== Protein abundance in parental human HL-60 acute myeloid leukemia cells [1-297 of 5360] ==

HL-60 is a human acute myeloid leukemia cell line of promyelocytic character that can be induced to differentiate along granulocytic lines. Here the parental line, which responds to the combination of venetoclax and azacitidine, was profiled as whole cells by label-free data-independent mass spectrometry. Venetoclax blocks the anti-apoptotic protein BCL-2, and azacitidine is a nucleoside analogue that inhibits DNA methylation.

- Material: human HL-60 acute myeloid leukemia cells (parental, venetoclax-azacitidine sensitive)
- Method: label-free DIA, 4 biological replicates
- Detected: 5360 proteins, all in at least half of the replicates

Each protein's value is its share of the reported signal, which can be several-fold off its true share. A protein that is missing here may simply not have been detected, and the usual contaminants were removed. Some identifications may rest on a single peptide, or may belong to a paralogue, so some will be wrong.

1. H4C1 (Histone H4)  54000 ppm
2. EEF2 (Elongation factor 2)  18000 ppm
3. NCL (Nucleolin)  13000 ppm
4. HSPD1 (60 kDa heat shock protein, mitochondrial)  9800 ppm
5. MIF (Macrophage migration inhibitory factor)  9500 ppm
6. HSP90AA1 (Heat shock protein HSP 90-alpha)  9200 ppm
7. CALR (Calreticulin)  9100 ppm
8. HSPE1 (10 kDa heat shock protein, mitochondrial)  8700 ppm
9. HSPA5 (Endoplasmic reticulum chaperone BiP)  8500 ppm
10. P4HB (Protein disulfide-isomerase)  8300 ppm
11. HSP90AB1 (Heat shock protein HSP 90-beta)  8100 ppm
12. FASN (Fatty acid synthase)  7900 ppm
13. LDHB (L-lactate dehydrogenase B chain)  7900 ppm
14. RAN (GTP-binding nuclear protein Ran)  7800 ppm
15. PFN1 (Profilin-1)  7800 ppm
16. CORO1A (Coronin-1A)  7300 ppm
17. ENO1 (Alpha-enolase)  6800 ppm
18. ATP5F1B (ATP synthase F(1) complex subunit beta, mitochondrial)  6700 ppm
19. RACK1 (Small ribosomal subunit protein RACK1)  6400 ppm
20. TMSB4X (Thymosin beta-4)  6200 ppm
21. HNRNPM (Heterogeneous nuclear ribonucleoprotein M)  6100 ppm
22. LCP1 (Plastin-2)  5700 ppm
23. RPS3A (Small ribosomal subunit protein eS1)  5600 ppm
24. PDIA3 (Protein disulfide-isomerase A3)  5500 ppm
25. MSN (Moesin)  5500 ppm
26. TUBB (Tubulin beta chain)  5500 ppm
27. HSP90B1 (Endoplasmin)  4900 ppm
28. PHGDH (D-3-phosphoglycerate dehydrogenase)  4700 ppm
29. PARP1 (Poly [ADP-ribose] polymerase 1)  4600 ppm
30. TCP1 (T-complex protein 1 subunit alpha)  4400 ppm
31. PRDX1 (Peroxiredoxin-1)  4300 ppm
32. LRPPRC (Leucine-rich PPR motif-containing protein, mitochondrial)  4100 ppm
33. RPS18 (Small ribosomal subunit protein uS13)  4100 ppm
34. FLNA (Filamin-A)  3900 ppm
35. PPIB (Peptidyl-prolyl cis-trans isomerase B)  3800 ppm
36. PCNA (Proliferating cell nuclear antigen)  3700 ppm
37. TKT (Transketolase)  3600 ppm
38. CFL1 (Cofilin-1)  3600 ppm
39. CLIC1 (Chloride intracellular channel protein 1)  3500 ppm
40. DHX9 (ATP-dependent RNA helicase A)  3500 ppm
41. TPI1 (Triosephosphate isomerase)  3500 ppm
42. RPS8 (Small ribosomal subunit protein eS8)  3500 ppm
43. VCP (Transitional endoplasmic reticulum ATPase)  3400 ppm
44. RPS25 (Small ribosomal subunit protein eS25)  3300 ppm
45. HSPA9 (Stress-70 protein, mitochondrial)  3300 ppm
46. RCC2 (Protein RCC2)  3200 ppm
47. TLN1 (Talin-1)  3200 ppm
48. PNP (Purine nucleoside phosphorylase)  3000 ppm
49. SND1 (Staphylococcal nuclease domain-containing protein 1)  2900 ppm
50. KHSRP (Far upstream element-binding protein 2)  2900 ppm
51. GAPDH (Glyceraldehyde-3-phosphate dehydrogenase)  2900 ppm
52. RPS6 (Small ribosomal subunit protein eS6)  2900 ppm
53. IMPDH2 (Inosine-5'-monophosphate dehydrogenase 2)  2900 ppm
54. TUFM (Elongation factor Tu, mitochondrial)  2900 ppm
55. RPN1 (Dolichyl-diphosphooligosaccharide--protein glycosyltransferase subunit 1)  2800 ppm
56. MCM2 (DNA replication licensing factor MCM2)  2800 ppm
57. RPL4 (Large ribosomal subunit protein uL4)  2800 ppm
58. SRSF3 (Serine/arginine-rich splicing factor 3)  2700 ppm
59. XRCC5 (X-ray repair cross-complementing protein 5)  2700 ppm
60. DYNC1H1 (Cytoplasmic dynein 1 heavy chain 1)  2700 ppm
61. MCM5 (DNA replication licensing factor MCM5)  2700 ppm
62. RPS2 (Small ribosomal subunit protein uS5)  2700 ppm
63. RPLP2 (Large ribosomal subunit protein P2)  2700 ppm
64. CLTC (Clathrin heavy chain 1)  2600 ppm
65. EPRS1 (Bifunctional glutamate/proline--tRNA ligase)  2600 ppm
66. TFRC (Transferrin receptor protein 1)  2600 ppm
67. RPS19 (Small ribosomal subunit protein eS19)  2600 ppm
68. MYH9 (Myosin-9)  2500 ppm
69. HSPA8 (Heat shock cognate 71 kDa protein)  2500 ppm
70. CAD (Multifunctional protein CAD)  2500 ppm
71. RPS14 (Small ribosomal subunit protein uS11)  2500 ppm
72. RPL30 (Large ribosomal subunit protein eL30)  2500 ppm
73. PCBP1 (Poly(rC)-binding protein 1)  2500 ppm
74. MCM6 (DNA replication licensing factor MCM6)  2500 ppm
75. RPS9 (Small ribosomal subunit protein uS4)  2500 ppm
76. FKBP4 (Peptidyl-prolyl cis-trans isomerase FKBP4)  2400 ppm
77. RPS7 (Small ribosomal subunit protein eS7)  2300 ppm
78. CAT (Catalase)  2300 ppm
79. RPL5 (Large ribosomal subunit protein uL18)  2300 ppm
80. RPS21 (Small ribosomal subunit protein eS21)  2300 ppm
81. RPS15A (Small ribosomal subunit protein uS8)  2300 ppm
82. RANBP1 (Ran-specific GTPase-activating protein)  2300 ppm
83. RPL7 (Large ribosomal subunit protein uL30)  2200 ppm
84. PRPF8 (Pre-mRNA-processing-splicing factor 8)  2200 ppm
85. RPL6 (Large ribosomal subunit protein eL6)  2200 ppm
86. TPP2 (Tripeptidyl-peptidase 2)  2200 ppm
87. RPS20 (Small ribosomal subunit protein uS10)  2200 ppm
88. MTHFD1 (C-1-tetrahydrofolate synthase, cytoplasmic)  2200 ppm
89. RPS28 (Small ribosomal subunit protein eS28)  2100 ppm
90. YBX1 (Y-box-binding protein 1)  2100 ppm
91. EEF1B2 (Elongation factor 1-beta)  2100 ppm
92. PTBP1 (Polypyrimidine tract-binding protein 1)  2100 ppm
93. RPS13 (Small ribosomal subunit protein uS15)  2000 ppm
94. ARHGDIB (Rho GDP-dissociation inhibitor 2)  2000 ppm
95. RPS16 (Small ribosomal subunit protein uS9)  2000 ppm
96. iRT  2000 ppm
97. H1-4 (Histone H1.4)  2000 ppm
98. RPL22 (Large ribosomal subunit protein eL22)  2000 ppm
99. SF3B2 (Splicing factor 3B subunit 2)  2000 ppm
100. PDIA6 (Protein disulfide-isomerase A6)  2000 ppm
101. PARK7 (Parkinson disease protein 7)  2000 ppm
102. RPL10A (Large ribosomal subunit protein uL1)  2000 ppm
103. MCM4 (DNA replication licensing factor MCM4)  2000 ppm
104. PRDX6 (Peroxiredoxin-6)  2000 ppm
105. RPL27 (Large ribosomal subunit protein eL27)  2000 ppm
106. YARS1 (Tyrosine--tRNA ligase, cytoplasmic)  1900 ppm
107. ALDOA (Fructose-bisphosphate aldolase A)  1900 ppm
108. VIM (Vimentin)  1900 ppm
109. SRSF7 (Serine/arginine-rich splicing factor 7)  1900 ppm
110. EIF4A3 (Eukaryotic initiation factor 4A-III)  1900 ppm
111. LMNB1 (Lamin-B1)  1900 ppm
112. RPLP1 (Large ribosomal subunit protein P1)  1900 ppm
113. NUDC (Nuclear migration protein nudC)  1900 ppm
114. RPS11 (Small ribosomal subunit protein uS17)  1900 ppm
115. ANXA1 (Annexin A1)  1800 ppm
116. DHX15 (ATP-dependent RNA helicase DHX15)  1800 ppm
117. ACTR3 (Actin-related protein 3)  1800 ppm
118. IARS1 (Isoleucine--tRNA ligase, cytoplasmic)  1800 ppm
119. PSMA1 (Proteasome subunit alpha type-1)  1800 ppm
120. RPL23 (Large ribosomal subunit protein uL14)  1800 ppm
121. PRPF19 (Pre-mRNA-processing factor 19)  1700 ppm
122. HNRNPF (Heterogeneous nuclear ribonucleoprotein F)  1700 ppm
123. ERP29 (Endoplasmic reticulum resident protein 29)  1700 ppm
124. RPS4X (Small ribosomal subunit protein eS4, X isoform)  1700 ppm
125. RAC2 (Ras-related C3 botulinum toxin substrate 2)  1700 ppm
126. PDIA4 (Protein disulfide-isomerase A4)  1700 ppm
127. RPL12 (Large ribosomal subunit protein uL11)  1700 ppm
128. RPL8 (Large ribosomal subunit protein uL2)  1600 ppm
129. RPS12 (Small ribosomal subunit protein eS12)  1600 ppm
130. VARS1 (Valine--tRNA ligase)  1600 ppm
131. EIF3E (Eukaryotic translation initiation factor 3 subunit E)  1600 ppm
132. SF3B1 (Splicing factor 3B subunit 1)  1600 ppm
133. SUPT16H (FACT complex subunit SPT16)  1600 ppm
134. RPL7A (Large ribosomal subunit protein eL8)  1600 ppm
135. PGD (6-phosphogluconate dehydrogenase, decarboxylating)  1600 ppm
136. GCN1 (Stalled ribosome sensor GCN1)  1600 ppm
137. RTCB (RNA-splicing ligase RtcB homolog)  1500 ppm
138. NARS1 (Asparagine--tRNA ligase, cytoplasmic)  1500 ppm
139. SNRPD3 (Small nuclear ribonucleoprotein Sm D3)  1500 ppm
140. RPL35A (Large ribosomal subunit protein eL33)  1500 ppm
141. PRDX3 (Thioredoxin-dependent peroxide reductase, mitochondrial)  1500 ppm
142. SSRP1 (FACT complex subunit SSRP1)  1500 ppm
143. RPL27A (Large ribosomal subunit protein uL15)  1500 ppm
144. MRTO4 (mRNA turnover protein 4 homolog)  1500 ppm
145. RPL3 (Large ribosomal subunit protein uL3)  1400 ppm
146. RPS5 (Small ribosomal subunit protein uS7)  1400 ppm
147. IQGAP1 (Ras GTPase-activating-like protein IQGAP1)  1400 ppm
148. ILF2 (Interleukin enhancer-binding factor 2)  1400 ppm
149. RPL36 (Large ribosomal subunit protein eL36)  1400 ppm
150. TTLL12 (Tubulin--tyrosine ligase-like protein 12)  1400 ppm
151. PEBP1 (Phosphatidylethanolamine-binding protein 1)  1400 ppm
152. RPS10 (Small ribosomal subunit protein eS10)  1400 ppm
153. CALM1/CALM2/CALM3 (Calmodulin-1)  1400 ppm
154. FBL (rRNA 2'-O-methyltransferase fibrillarin)  1400 ppm
155. YWHAG (14-3-3 protein gamma)  1300 ppm
156. FABP5 (Fatty acid-binding protein 5)  1300 ppm
157. EIF3B (Eukaryotic translation initiation factor 3 subunit B)  1300 ppm
158. RPL23A (Large ribosomal subunit protein uL23)  1300 ppm
159. PTMA (Prothymosin alpha)  1300 ppm
160. RPL14 (Large ribosomal subunit protein eL14)  1300 ppm
161. HNRNPH1 (Heterogeneous nuclear ribonucleoprotein H)  1300 ppm
162. RPS24 (Small ribosomal subunit protein eS24)  1300 ppm
163. ARHGDIA (Rho GDP-dissociation inhibitor 1)  1200 ppm
164. G3BP1 (Ras GTPase-activating protein-binding protein 1)  1200 ppm
165. APEX1 (DNA repair nuclease/redox regulator APEX1)  1200 ppm
166. RAB7A (Ras-related protein Rab-7a)  1200 ppm
167. RPS17 (Small ribosomal subunit protein eS17)  1200 ppm
168. PRKCSH (Glucosidase 2 subunit beta)  1200 ppm
169. UPF1 (Regulator of nonsense transcripts 1)  1200 ppm
170. GTF2I (General transcription factor II-I)  1200 ppm
171. PPA1 (Inorganic pyrophosphatase)  1200 ppm
172. SRM (Spermidine synthase)  1200 ppm
173. EIF4H (Eukaryotic translation initiation factor 4H)  1200 ppm
174. PSMB2 (Proteasome subunit beta type-2)  1200 ppm
175. HMGB2 (High mobility group protein B2)  1200 ppm
176. SNRNP200 (U5 small nuclear ribonucleoprotein 200 kDa helicase)  1200 ppm
177. ARPC2 (Actin-related protein 2/3 complex subunit 2)  1200 ppm
178. EEF1G (Elongation factor 1-gamma)  1200 ppm
179. HNRNPUL2 (Heterogeneous nuclear ribonucleoprotein U-like protein 2)  1200 ppm
180. ARHGEF2 (Rho guanine nucleotide exchange factor 2)  1200 ppm
181. RCC1 (Regulator of chromosome condensation)  1100 ppm
182. AHNAK2 (Protein AHNAK2)  1100 ppm
183. TRAP1 (Heat shock protein 75 kDa, mitochondrial)  1100 ppm
184. PGAM1 (Phosphoglycerate mutase 1)  1100 ppm
185. SSB (Lupus La protein)  1100 ppm
186. RNPEP (Aminopeptidase B)  1100 ppm
187. CAPRIN1 (Caprin-1)  1100 ppm
188. ATP5PO (ATP synthase peripheral stalk subunit OSCP, mitochondrial)  1100 ppm
189. BUB3 (Mitotic checkpoint protein BUB3)  1100 ppm
190. PHB1 (Prohibitin 1)  1100 ppm
191. DIAPH1 (Protein diaphanous homolog 1)  1100 ppm
192. RPL38 (Large ribosomal subunit protein eL38)  1100 ppm
193. H1-2 (Histone H1.2)  1100 ppm
194. ABCF1 (ATP-binding cassette sub-family F member 1)  1100 ppm
195. ACO2 (Aconitate hydratase, mitochondrial)  1100 ppm
196. SLC25A5 (ADP/ATP translocase 2)  1100 ppm
197. RPL24 (Large ribosomal subunit protein eL24)  1100 ppm
198. RPL10 (Large ribosomal subunit protein uL16)  1000 ppm
199. SNU13 (NHP2-like protein 1)  1000 ppm
200. PSMC6 (26S proteasome regulatory subunit 10B)  1000 ppm
201. FERMT3 (Fermitin family homolog 3)  1000 ppm
202. RANGAP1 (Ran GTPase-activating protein 1)  1000 ppm
203. ANP32A (Acidic leucine-rich nuclear phosphoprotein 32 family member A)  1000 ppm
204. HMGB1 (High mobility group protein B1)  990 ppm
205. ANP32B (Acidic leucine-rich nuclear phosphoprotein 32 family member B)  990 ppm
206. NOP56 (Nucleolar protein 56)  990 ppm
207. ABCE1 (ATP-binding cassette sub-family E member 1)  990 ppm
208. DDB1 (DNA damage-binding protein 1)  980 ppm
209. TOP2A (DNA topoisomerase 2-alpha)  970 ppm
210. TOP1 (DNA topoisomerase 1)  970 ppm
211. NCOA5 (Nuclear receptor coactivator 5)  960 ppm
212. CS (Citrate synthase, mitochondrial)  950 ppm
213. MDH2 (Malate dehydrogenase, mitochondrial)  950 ppm
214. ARPC3 (Actin-related protein 2/3 complex subunit 3)  950 ppm
215. SLC25A3 (Solute carrier family 25 member 3)  940 ppm
216. MYL12B/MYL12A (Myosin regulatory light chain 12B)  940 ppm
217. YWHAH (14-3-3 protein eta)  940 ppm
218. SF3A3 (Splicing factor 3A subunit 3)  920 ppm
219. RPL21 (Large ribosomal subunit protein eL21)  920 ppm
220. IPO4 (Importin-4)  920 ppm
221. ALDH18A1 (Delta-1-pyrroline-5-carboxylate synthase)  920 ppm
222. PSMC3 (26S proteasome regulatory subunit 6A)  910 ppm
223. CAPZA1 (F-actin-capping protein subunit alpha-1)  910 ppm
224. EIF3F (Eukaryotic translation initiation factor 3 subunit F)  910 ppm
225. HSPA4 (Heat shock 70 kDa protein 4)  900 ppm
226. ARPC1B (Actin-related protein 2/3 complex subunit 1B)  900 ppm
227. HPRT1 (Hypoxanthine-guanine phosphoribosyltransferase)  890 ppm
228. H1-5 (Histone H1.5)  890 ppm
229. PSMD11 (26S proteasome non-ATPase regulatory subunit 11)  890 ppm
230. NACA (Nascent polypeptide-associated complex subunit alpha, muscle-specific form)  880 ppm
231. SNRPD2 (Small nuclear ribonucleoprotein Sm D2)  880 ppm
232. ERH (Enhancer of rudimentary homolog)  870 ppm
233. ANXA5 (Annexin A5)  870 ppm
234. NOP58 (Nucleolar protein 58)  870 ppm
235. LMNB2 (Lamin-B2)  860 ppm
236. HADHA (Trifunctional enzyme subunit alpha, mitochondrial)  850 ppm
237. SMC3 (Structural maintenance of chromosomes protein 3)  850 ppm
238. EIF2S1 (Eukaryotic translation initiation factor 2 subunit 1)  850 ppm
239. EZR (Ezrin)  840 ppm
240. PSMA3 (Proteasome subunit alpha type-3)  830 ppm
241. SMC1A (Structural maintenance of chromosomes protein 1A)  830 ppm
242. POLD1 (DNA polymerase delta catalytic subunit)  830 ppm
243. ENO2 (Gamma-enolase)  820 ppm
244. APEH (Acylamino-acid-releasing enzyme)  820 ppm
245. CCT4 (T-complex protein 1 subunit delta)  820 ppm
246. SRSF9 (Serine/arginine-rich splicing factor 9)  810 ppm
247. RPL32 (Large ribosomal subunit protein eL32)  810 ppm
248. HNRNPA2B1 (Heterogeneous nuclear ribonucleoproteins A2/B1)  810 ppm
249. KPNB1 (Importin subunit beta-1)  800 ppm
250. CHD4 (Chromodomain-helicase-DNA-binding protein 4)  800 ppm
251. TXNL1 (Thioredoxin-like protein 1)  790 ppm
252. LRRC59 (Leucine-rich repeat-containing protein 59)  790 ppm
253. ESD (S-formylglutathione hydrolase)  790 ppm
254. KPNA2 (Importin subunit alpha-1)  790 ppm
255. ALYREF (THO complex subunit 4)  790 ppm
256. ADSS2 (Adenylosuccinate synthetase isozyme 2)  790 ppm
257. PGLS (6-phosphogluconolactonase)  780 ppm
258. RPL34 (Large ribosomal subunit protein eL34)  780 ppm
259. RPSA (Small ribosomal subunit protein uS2)  780 ppm
260. FKBP1A (Peptidyl-prolyl cis-trans isomerase FKBP1A)  780 ppm
261. PPP2R1A (Serine/threonine-protein phosphatase 2A 65 kDa regulatory subunit A alpha isoform)  780 ppm
262. LMAN1 (Protein ERGIC-53)  780 ppm
263. DDX18 (ATP-dependent RNA helicase DDX18)  780 ppm
264. MATR3 (Matrin-3)  760 ppm
265. THRAP3 (Thyroid hormone receptor-associated protein 3)  760 ppm
266. XPO1 (Exportin-1)  760 ppm
267. HMGCS1 (Hydroxymethylglutaryl-CoA synthase, cytoplasmic)  750 ppm
268. CEBPZ (CCAAT/enhancer-binding protein zeta)  750 ppm
269. EIF5B (Eukaryotic translation initiation factor 5B)  740 ppm
270. HADHB (Trifunctional enzyme subunit beta, mitochondrial)  740 ppm
271. HCLS1 (Hematopoietic lineage cell-specific protein)  730 ppm
272. EIF3I (Eukaryotic translation initiation factor 3 subunit I)  730 ppm
273. LBR (Delta(14)-sterol reductase LBR)  730 ppm
274. AHCY (Adenosylhomocysteinase)  730 ppm
275. RPL35 (Large ribosomal subunit protein uL29)  730 ppm
276. AHNAK (Neuroblast differentiation-associated protein AHNAK)  720 ppm
277. PYGL (Glycogen phosphorylase, liver form)  720 ppm
278. NUDT21 (Cleavage and polyadenylation specificity factor subunit 5)  720 ppm
279. RNH1 (Ribonuclease inhibitor)  720 ppm
280. FH (Fumarate hydratase, mitochondrial)  720 ppm
281. MAPRE1 (Microtubule-associated protein RP/EB family member 1)  710 ppm
282. PDCD11 (Protein RRP5 homolog)  700 ppm
283. YWHAQ (14-3-3 protein theta)  700 ppm
284. BANF1 (Barrier-to-autointegration factor)  700 ppm
285. CDC37 (Hsp90 co-chaperone Cdc37)  700 ppm
286. PSMA2 (Proteasome subunit alpha type-2)  690 ppm
287. UFC1 (Ubiquitin-fold modifier-conjugating enzyme 1)  690 ppm
288. COPB2 (Coatomer subunit beta')  690 ppm
289. CLNS1A (Methylosome subunit pICln)  690 ppm
290. HSPA1L (Heat shock 70 kDa protein 1-like)  690 ppm
291. CCT3 (T-complex protein 1 subunit gamma)  690 ppm
292. VDAC1 (Non-selective voltage-gated ion channel VDAC1)  680 ppm
293. CCT5 (T-complex protein 1 subunit epsilon)  670 ppm
294. LRRC47 (Leucine-rich repeat-containing protein 47)  670 ppm
295. SNRPA1 (U2 small nuclear ribonucleoprotein A')  660 ppm
296. SRRM2 (Serine/arginine repetitive matrix protein 2)  660 ppm
297. RRM1 (Ribonucleoside-diphosphate reductase large subunit)  660 ppm

Histone H4, elongation factor 2, nucleolin and a set of cytosolic, ER and mitochondrial chaperones lead the list, as expected for a rapidly dividing cultured line. Leukocyte-specific actin regulators such as coronin-1A and plastin-2 rank high, reflecting the hematopoietic origin, and PCNA and the serine-synthesis enzyme PHGDH point to active proliferation and biosynthesis.